# Large ribosomal subunit protein eL33y (RPL35AC) in Arabidopsis thaliana

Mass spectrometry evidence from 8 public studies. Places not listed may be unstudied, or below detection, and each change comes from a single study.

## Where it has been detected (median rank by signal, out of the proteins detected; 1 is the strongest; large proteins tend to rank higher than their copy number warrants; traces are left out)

- mature pollen	rank 83 of 3700 (1 study)
- rosette	rank 940 of 4600 (2 studies, 420 to 1500)
- seedling (Arabidopsis thaliana with Actinacidiphila bryophytorum)	rank 990 of 2400 (1 study)
- seedling (Arabidopsis thaliana with Actinacidiphila cocklensis)	rank 1100 of 2400 (1 study)
- root	rank 3400 of 7600 (3 studies, 2200 to 3500)
- shoot	rank 3200 of 6100 (2 studies, 2200 to 4200)

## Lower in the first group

- 150 mM NaCl for 2 days vs untreated, in Col-0, in seedlings of Arabidopsis thaliana Col-0: 2.3x (n=3)